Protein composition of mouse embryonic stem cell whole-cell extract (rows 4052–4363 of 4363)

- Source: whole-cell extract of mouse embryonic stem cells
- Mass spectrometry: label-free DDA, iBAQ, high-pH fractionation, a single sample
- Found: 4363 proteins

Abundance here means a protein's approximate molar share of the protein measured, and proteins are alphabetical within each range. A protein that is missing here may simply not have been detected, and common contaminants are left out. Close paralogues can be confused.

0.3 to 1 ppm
Arhgap21; Atf2; Bag1; Camsap1; Chmp3; Des; Dhx29; Dhx8; Dnmt3a; Efcab2.
Ehhadh; Ell2; Emsy; Ephb4; Exoc6; Fbrsl1; Flcn; Gbf1; Hk1; Ireb2.
Kbtbd2; Kif18b; Macroh2a2; Mastl; Mbtd1; Mtrr; Nnt; Ogfr; Osbpl1a; Osbpl8.
Peg3; Phf11; R3hcc1l; Rasa3; Rps6kc1; Sesn2; Slc17a5; Tnks1bp1; Tnrc6a; Trrap.
Upf3b; Vps41; Wwc2; Xrn1; Ythdc2; Znf638; Zranb3.

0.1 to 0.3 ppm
Acap2; Adar; Add1; Add3; Aff4; Aftph; Ahnak; Akap8l; Aldh5a1; Anapc1; Ank3; Ankle2; Apc; Arl13b; Ascc3; Atm; Atp6v0a1; Atp9b; Bag5.
Bltp3a; Brat1; Brca1; Brpf3; Bub1; Capn15; Cc2d1a; Cc2d2a; Ccdc47; Ccdc66; Cdc40; Cdc42bpb; Cdt1; Cenpe; Cep170; Chchd4; Clspn; Coro7; Cpeb4.
Cpsf4; Cpt2; Crocc; Cspp1; Dapk1; Ddx47; Depdc7; Dhx37; Diaph3; Dlc1; Dlgap4; Dna2; Dnajb11; Dock6; Dpysl5; Drosha; Dtl; Dtx2; E2f6.
Edrf1; Eif2ak2; Elf3; Ep400; Epb41; Epc2; Eps15; Fanca; Farp1; Fastkd2; Fbxw9; Filip1; Fmnl2; G2e3; Ganab; Gap43; Gapvd1; Gatd1; Gcc2.
Gdap2; Gid4; Gon4l; Gprasp2; Hltf; Hmgn5; Ift43; Inppl1; Iqsec1; Irf2bp1; Irf2bpl; Jmjd1c; Kdm6a; Kdm6b; Kidins220; Kif20b; Kif5a; Kif5c; Limk2.
Lin28b; Lrrfip2; Luzp1; Maged1; Map1a; Mbd1; Mga; Mib2; Mier1; Mis18bp1; Mks1; Mlh1; Mme; Mphosph8; Mtmr12; Mtr; Mysm1; Ncor2; Ndufaf4.
Nedd1; Nes; Neurl4; Nfatc3; Nfxl1; Nid2; Nipbl; Nkrf; Nol4l; Nrbp1; Nt5dc2; Odf2; Osbpl7; Pacs1; Palb2; Palm3; Patz1; Pbrm1; Pcca.
Phf20; Pik3r2; Plcd1; Plcg1; Pole; Poll; Polr3e; Polr3f; Ppfia1; Ppfibp2; Prph; Prr14l; Prx; Rabgap1; Rbm15; Rbsn; Rcbtb1; Ric8a; Ring1.
Rnf25; Rnpc3; Rock1; Sall1; Sec14l1; Six4; Slc39a7; Slc4a7; Smarca1; Snapc4; Spata6; Ssx2ip; Stx18; Stxbp1; Synpo2; Tacc2; Tanc1; Taok2; Tarbp1.
Tasor2; Tbc1d10a; Tcf20; Tdrd3; Tead1; Tex2; Tgm2; Tln2; Tmem245; Top2b; Trim2; Tsc1; Ttf1; Ubr5; Urb2; Virma; Vps11; Vps8; Wasf1.
Wdr11; Wdr26; Wrn; Xiap; Yy1; Zbtb11; Zcchc7; Zfp819; Zmym2; Znf131; Znf24; Znf710.

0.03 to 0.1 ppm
Anapc2; Anapc5; Ankrd28; Baiap2; Bod1l; Cactin; Cast; Casz1; Ccdc51; Ccdc93; Chd7; Ddx10; Dgkd; Ecsit; Fancl; Gfm1; Golga4.
Gpatch8; Gtf2h3; Herc2; Hip1; Hook2; Kif14; Kmt2a; L3mbtl2; Llgl2; Med4; Mia3; Mipep; Mtcl3; Mtmr4; Myo9b; Ncapd3; Nemf.
Parp14; Pask; Pcnt; Pdlim5; Phf21a; Phf3; Phip; Pnkp; Sik3; Spag9; Svil; Trim32; Triobp; Trmo; Tubb6; Usp34; Utrn.
Zc3h7a; Znf518b.

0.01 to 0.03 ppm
Cchcr1; Cttnbp2nl; Cwf19l2; Dsp; Mrpl44; Nbn; Neb; Smchd1; Tet2; Usp37.